## Kinesin-like protein (KIF2C) in Gallus gallus [A0A8V1A6A1]

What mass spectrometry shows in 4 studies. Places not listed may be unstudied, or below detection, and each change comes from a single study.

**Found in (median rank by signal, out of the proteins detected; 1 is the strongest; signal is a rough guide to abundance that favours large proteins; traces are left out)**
  DT40 cells | no. 1600 of 5100 (2 studies, 1000 to 2200)
  bursa of Fabricius (Gallus gallus with Reticuloendotheliosis virus) | no. 2700 of 5600 (1 study)
  midbrain | no. 3600 of 5800 (1 study)

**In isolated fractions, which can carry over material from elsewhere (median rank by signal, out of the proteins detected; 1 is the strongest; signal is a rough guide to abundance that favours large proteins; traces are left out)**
  DT40 cells, chromatin | no. 470 of 4200 (1 study)

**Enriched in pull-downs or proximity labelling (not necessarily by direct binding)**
  anti-GFP pull-down of PCM1-GFP vs IgG control pull-down, in pull-downs of centriolar satellites from sucrose gradient fractions of chicken DT40 cells expressing PCM1-GFP: quantified only in anti-GFP PCM1 (n=5)
  anti-GFP pull-down of PCM1-GFP vs IgG control pull-down, in STIL knockout cells, in pull-downs of centriolar satellites from sucrose gradient fractions of chicken STIL knockout DT40 cells expressing PCM1-GFP: quantified only in anti-GFP PCM1 (n=4)
  anti-GFP pull-down of PCM1-GFP vs IgG control pull-down, in CEP152 knockout cells, in pull-downs of centriolar satellites from sucrose gradient fractions of chicken CEP152 knockout DT40 cells expressing PCM1-GFP: quantified only in anti-GFP PCM1 (n=3)